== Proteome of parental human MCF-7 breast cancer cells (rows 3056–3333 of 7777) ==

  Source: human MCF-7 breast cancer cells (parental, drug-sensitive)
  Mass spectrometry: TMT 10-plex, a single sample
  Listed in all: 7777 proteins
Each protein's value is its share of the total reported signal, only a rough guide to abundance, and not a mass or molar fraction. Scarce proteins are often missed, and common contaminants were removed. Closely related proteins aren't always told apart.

gene,description,abundance (ppm)
C19orf47,Uncharacterized protein C19orf47,63
MMP1,Interstitial collagenase,63
BOLA2,BolA-like protein 2,63
RBM5,RNA-binding protein 5,63
NUP43,Nucleoporin Nup43,63
COG8,Conserved oligomeric Golgi complex subunit 8,63
PQBP1,Polyglutamine-binding protein 1,63
TRAPPC3,Trafficking protein particle complex subunit 3,63
PDP1,"[Pyruvate dehydrogenase [acetyl-transferring]]-phosphatase 1, mitochondrial",62
MUC1,Mucin-1,62
EML2,Echinoderm microtubule-associated protein-like 2,62
DDX28,Probable ATP-dependent RNA helicase DDX28,62
COPS8,COP9 signalosome complex subunit 8,62
SURF1,Surfeit locus protein 1,62
CENPV,Centromere protein V,62
PTRHD1,Putative peptidyl-tRNA hydrolase PTRHD1,62
ADI1,Acireductone dioxygenase,62
TM7SF2,Delta(14)-sterol reductase TM7SF2,62
MTX3,Metaxin-3,62
SIL1,Nucleotide exchange factor SIL1,62
PAXX,Protein PAXX,62
FYCO1,FYVE and coiled-coil domain-containing protein 1,62
NIF3L1,NIF3-like protein 1,62
ASPSCR1,Tether containing UBX domain for GLUT4,62
CCDC93,Coiled-coil domain-containing protein 93,62
CAPG,Macrophage-capping protein,62
ARPC3,Actin-related protein 2/3 complex subunit 3,62
CFDP1,Craniofacial development protein 1,62
EXOSC3,Exosome complex component RRP40,62
TMX3,Protein disulfide-isomerase TMX3,62
KIN,DNA/RNA-binding protein KIN17,62
EEF1E1,Eukaryotic translation elongation factor 1 epsilon-1,62
CWF19L1,CWF19-like protein 1,62
MIF,Macrophage migration inhibitory factor,62
NAGK,N-acetyl-D-glucosamine kinase,62
COG2,Conserved oligomeric Golgi complex subunit 2,62
MRPS12,Small ribosomal subunit protein uS12m,62
ARF5,ADP-ribosylation factor 5,62
MAPK3,Mitogen-activated protein kinase 3,62
METTL7A,Methyltransferase-like protein 7A,62
ANKRD17,Ankyrin repeat domain-containing protein 17,62
FRYL,Protein furry homolog-like,62
PBK,Lymphokine-activated killer T-cell-originated protein kinase,62
EIF3M,Eukaryotic translation initiation factor 3 subunit M,61
YTHDF3,YTH domain-containing family protein 3,61
YTHDC2,3'-5' RNA helicase YTHDC2,61
ATP6V1E1,V-type proton ATPase subunit E 1,61
RP9,Retinitis pigmentosa 9 protein,61
EEFSEC,Selenocysteine-specific elongation factor,61
POLR1G,DNA-directed RNA polymerase I subunit RPA34,61
RPP38,Ribonuclease P protein subunit p38,61
SLC33A1,Acetyl-coenzyme A transporter 1,61
RHOB,Rho-related GTP-binding protein RhoB,61
FNBP1,Formin-binding protein 1,61
CLK3,Dual specificity protein kinase CLK3,61
SDHAF2,"Succinate dehydrogenase assembly factor 2, mitochondrial",61
MINPP1,Multiple inositol polyphosphate phosphatase 1,61
TRAPPC4,Trafficking protein particle complex subunit 4,61
PRR11,Proline-rich protein 11,61
ARPC1A,Actin-related protein 2/3 complex subunit 1A,61
RINT1,RAD50-interacting protein 1,61
GNAQ,Guanine nucleotide-binding protein G(q) subunit alpha,61
DHFR,Dihydrofolate reductase,61
RAF1,RAF proto-oncogene serine/threonine-protein kinase,61
TAOK3,Serine/threonine-protein kinase TAO3,61
EPB41L1,Band 4.1-like protein 1,61
BCKDHB,"2-oxoisovalerate dehydrogenase subunit beta, mitochondrial",60
MAT2B,Methionine adenosyltransferase 2 subunit beta,60
COPS6,COP9 signalosome complex subunit 6,60
CDIPT,CDP-diacylglycerol--inositol 3-phosphatidyltransferase,60
MVK,Mevalonate kinase,60
RBM6,RNA-binding protein 6,60
VMA21,Vacuolar ATPase assembly integral membrane protein VMA21,60
BCAS1,Breast carcinoma-amplified sequence 1,60
SRP19,Signal recognition particle 19 kDa protein,60
TMEM33,Transmembrane protein 33,60
B3GAT3,Galactosylgalactosylxylosylprotein 3-beta-glucuronosyltransferase 3,60
ARMC8,Armadillo repeat-containing protein 8,60
TMT1B,Thiol S-methyltransferase TMT1B,60
PRPSAP2,Phosphoribosyl pyrophosphate synthase-associated protein 2,60
PMVK,Phosphomevalonate kinase,60
BCL7A,B-cell CLL/lymphoma 7 protein family member A,60
CCNH,Cyclin-H,60
INTS12,Integrator complex subunit 12,60
PKP4,Plakophilin-4,60
FSCN1,Fascin,60
RPLP1,Large ribosomal subunit protein P1,60
BCL2L13,Bcl-2-like protein 13,60
EIF2B4,Translation initiation factor eIF-2B subunit delta,60
TTC27,Tetratricopeptide repeat protein 27,60
QTRT2,Queuine tRNA-ribosyltransferase accessory subunit 2,60
SIAE,Sialate O-acetylesterase,60
KDM5C,Lysine-specific demethylase 5C,60
THUMPD3,tRNA (guanine(6)-N(2))-methyltransferase THUMP3,60
HERC1,Probable E3 ubiquitin-protein ligase HERC1,60
CDCA8,Borealin,60
PKP2,Plakophilin-2,60
DBR1,Lariat debranching enzyme,60
NDUFB8,"NADH dehydrogenase [ubiquinone] 1 beta subcomplex subunit 8, mitochondrial",60
ARFIP2,Arfaptin-2,60
CPSF4,Cleavage and polyadenylation specificity factor subunit 4,60
EIF2B5,Translation initiation factor eIF2B subunit epsilon,60
BOLA3,BolA-like protein 3,60
ATF7IP,Activating transcription factor 7-interacting protein 1,59
EIF2D,Eukaryotic translation initiation factor 2D,59
QPCTL,Glutaminyl-peptide cyclotransferase-like protein,59
AP1S1,AP complex subunit sigma,59
PARL,"Presenilin-associated rhomboid-like protein, mitochondrial",59
PLBD2,Putative phospholipase B-like 2,59
ZNF808,Zinc finger protein 808,59
GMPR2,GMP reductase,59
BAX,Apoptosis regulator BAX,59
TIMM21,Mitochondrial import inner membrane translocase subunit Tim21,59
SMAP,Small acidic protein,59
SAMD1,Sterile alpha motif domain-containing protein 1,59
ATP6AP2,ATPase H(+)-transporting lysosomal accessory protein 2,59
GPATCH8,G patch domain-containing protein 8,59
TMEM245,Transmembrane protein 245,59
ILKAP,Integrin-linked kinase-associated serine/threonine phosphatase 2C,59
RTN3,Reticulon-3,59
AIF1L,Allograft inflammatory factor 1-like,59
CKB,Creatine kinase B-type,59
EXOC6,Exocyst complex component 6,59
C12orf43,Protein CUSTOS,59
ACAD10,Acyl-CoA dehydrogenase family member 10,59
ATG7,Ubiquitin-like modifier-activating enzyme ATG7,59
RAP2B,Ras-related protein Rap-2b,59
SYPL1,Synaptophysin-like protein 1,59
SLC12A9,Solute carrier family 12 member 9,59
PLIN2,Perilipin-2,59
MEAF6,Chromatin modification-related protein MEAF6,59
CAB39,Calcium-binding protein 39,59
CAMK2G,Calcium/calmodulin-dependent protein kinase,59
TIMM10,Mitochondrial import inner membrane translocase subunit Tim10,59
GOSR2,Golgi SNAP receptor complex member 2,59
LCP1,Plastin-2,59
DNAJB14,DnaJ homolog subfamily B member 14,59
INTS7,Integrator complex subunit 7,59
SPATS2,Spermatogenesis-associated serine-rich protein 2,58
TRIP4,Activating signal cointegrator 1,58
NLE1,Notchless protein homolog 1,58
PCBD1,Pterin-4-alpha-carbinolamine dehydratase,58
VAC14,Protein VAC14 homolog,58
PSME3IP1,PSME3-interacting protein,58
GLRX5,"Glutaredoxin-related protein 5, mitochondrial",58
TMED5,Transmembrane emp24 domain-containing protein 5,58
PRPF38B,Pre-mRNA-splicing factor 38B,58
STX18,Syntaxin-18,58
ZHX1,Zinc fingers and homeoboxes protein 1,58
UFSP2,Ufm1-specific protease 2,58
LONP2,"Lon protease homolog 2, peroxisomal",58
NAB2,NGFI-A-binding protein 2,58
GRK2,Beta-adrenergic receptor kinase 1,58
GTF2H1,General transcription factor IIH subunit 1,58
RPS6KA3,Non-specific serine/threonine protein kinase,58
CDK5,Cyclin-dependent kinase 5,58
ARL3,ADP-ribosylation factor-like protein 3,58
SMARCD1,SWI/SNF-related matrix-associated actin-dependent regulator of chromatin subfamily D member 1,58
NHP2,H/ACA ribonucleoprotein complex subunit 2,58
NUBPL,Iron-sulfur cluster transfer protein NUBPL,58
CAP2,Adenylyl cyclase-associated protein,58
MGA,MAX gene-associated protein,58
CYB5A,Cytochrome b5,58
PLPBP,Pyridoxal phosphate homeostasis protein,58
MAP1B,Microtubule-associated protein 1B,58
MNAT1,CDK-activating kinase assembly factor MAT1,58
NEMP1,Nuclear envelope integral membrane protein 1,58
MPHOSPH6,M-phase phosphoprotein 6,58
INPP4B,Inositol polyphosphate 4-phosphatase type II,58
EIF2B2,Translation initiation factor eIF2B subunit beta,58
POTEJ,POTE ankyrin domain family member J,57
ANKMY2,Ankyrin repeat and MYND domain-containing protein 2,57
AAAS,Aladin,57
NPC2,Epididymal secretory protein E1,57
CIAPIN1,Anamorsin,57
HELZ,Probable helicase with zinc finger domain,57
PRUNE1,Exopolyphosphatase PRUNE1,57
ENDOD1,Endonuclease domain-containing 1 protein,57
ARL6IP5,PRA1 family protein 3,57
NOL9,Polynucleotide 5'-hydroxyl-kinase NOL9,57
SLC4A2,Anion exchange protein 2,57
GALK2,N-acetylgalactosamine kinase,57
AKR1B1,Aldo-keto reductase family 1 member B1,57
CMSS1,Protein CMSS1,57
C8orf82,UPF0598 protein C8orf82,57
NOB1,RNA-binding protein NOB1,57
LMAN2L,VIP36-like protein,57
UBL4A,Ubiquitin-like protein 4A,57
SCAF4,SR-related and CTD-associated factor 4,57
ADD1,Alpha-adducin,57
NOTCH2,Neurogenic locus notch homolog protein 2,57
SUN2,SUN domain-containing protein 2,57
MRPL41,Large ribosomal subunit protein mL41,57
ZNF598,E3 ubiquitin-protein ligase ZNF598,57
ACP2,Lysosomal acid phosphatase,57
ENY2,Transcription and mRNA export factor ENY2,57
NDUFS6,"NADH dehydrogenase [ubiquinone] iron-sulfur protein 6, mitochondrial",57
POLR3C,DNA-directed RNA polymerase III subunit RPC3,57
PTPN6,Tyrosine-protein phosphatase non-receptor type 6,57
TLE3,Transducin-like enhancer protein 3,57
BICD2,Protein bicaudal D homolog 2,57
STK11IP,Serine/threonine-protein kinase 11-interacting protein,56
SNX8,Sorting nexin-8,56
CHDH,"Choline dehydrogenase, mitochondrial",56
TRAPPC9,Trafficking protein particle complex subunit 9,56
YEATS4,YEATS domain-containing protein 4,56
NTHL1,Endonuclease III-like protein 1,56
YBX3,Y-box-binding protein 3,56
SCO2,"Protein SCO2 homolog, mitochondrial",56
PLEKHF2,Pleckstrin homology domain-containing family F member 2,56
ATAD1,Outer mitochondrial transmembrane helix translocase,56
RBMX2,"RNA-binding motif protein, X-linked 2",56
GALNS,N-acetylgalactosamine-6-sulfatase,56
MRI1,Methylthioribose-1-phosphate isomerase,56
DNMT3A,DNA (cytosine-5)-methyltransferase 3A,56
CDC42EP4,Cdc42 effector protein 4,56
MFF,Mitochondrial fission factor,56
DPY30,Protein dpy-30 homolog,56
PAAF1,Proteasomal ATPase-associated factor 1,56
NOA1,Nitric oxide-associated protein 1,56
C19orf53,Leydig cell tumor 10 kDa protein homolog,56
CEBPB,CCAAT/enhancer-binding protein beta,56
CHTF18,Chromosome transmission fidelity protein 18 homolog,56
FAM177A1,Protein FAM177A1,56
RRP36,Ribosomal RNA processing protein 36 homolog,56
KIF1C,Kinesin-like protein KIF1C,56
STK4,Serine/threonine-protein kinase 4,56
STX12,Syntaxin-12,56
PRKCI,Protein kinase C iota type,56
TADA3,Transcriptional adapter 3,55
BRD8,Bromodomain-containing protein 8,55
H2AX,Histone H2AX,55
PLCB4,"1-phosphatidylinositol 4,5-bisphosphate phosphodiesterase",55
TRIP10,Cdc42-interacting protein 4,55
HINT1,Adenosine 5'-monophosphoramidase HINT1,55
SAP130,Histone deacetylase complex subunit SAP130,55
WDR74,WD repeat-containing protein 74,55
TXNRD2,Thioredoxin-disulfide reductase,55
MT-ATP8,ATP synthase F(0) complex subunit 8,55
INTS2,Integrator complex subunit 2,55
GUF1,"Translation factor GUF1, mitochondrial",55
STK39,STE20/SPS1-related proline-alanine-rich protein kinase,55
ADAM17,Disintegrin and metalloproteinase domain-containing protein 17,55
DDRGK1,DDRGK domain-containing protein 1,55
ATG16L1,Autophagy-related protein 16-1,55
PI4K2A,Phosphatidylinositol 4-kinase type 2-alpha,55
TIMM29,Mitochondrial import inner membrane translocase subunit Tim29,55
RNF2,E3 ubiquitin-protein ligase RING2,55
DFFA,DNA fragmentation factor subunit alpha,55
EXOSC6,Exosome complex component MTR3,55
CLMN,Calmin,55
PPP6C,Serine/threonine-protein phosphatase 6 catalytic subunit,55
GDA,Guanine deaminase,55
TJP3,Tight junction protein ZO-3,55
TANC2,Protein TANC2,55
ABR,Active breakpoint cluster region-related protein,55
CBX4,E3 SUMO-protein ligase CBX4,55
IMPDH1,Inosine-5'-monophosphate dehydrogenase,54
HOOK2,Protein Hook homolog 2,54
NPC1,NPC intracellular cholesterol transporter 1,54
LANCL1,Glutathione S-transferase LANCL1,54
GDPD3,Lysophospholipase D GDPD3,54
TK1,"Thymidine kinase, cytosolic",54
PCLAF,PCNA-associated factor,54
AFF4,AF4/FMR2 family member 4,54
ZBTB11,Zinc finger and BTB domain-containing protein 11,54
LRRC1,Leucine-rich repeat-containing protein 1,54
EZH2,Histone-lysine N-methyltransferase EZH2,54
SDE2,Splicing regulator SDE2,54
PEX16,Peroxisomal membrane protein PEX16,54
NKTR,NK-tumor recognition protein,54
PHF6,PHD finger protein 6,54
REXO2,"Oligoribonuclease, mitochondrial",54
TERF2IP,Telomeric repeat-binding factor 2-interacting protein 1,54
FBXO22,F-box only protein 22,54
SOAT1,Sterol O-acyltransferase 1,54
PHAX,Phosphorylated adapter RNA export protein,54
PRCC,Proline-rich protein PRCC,54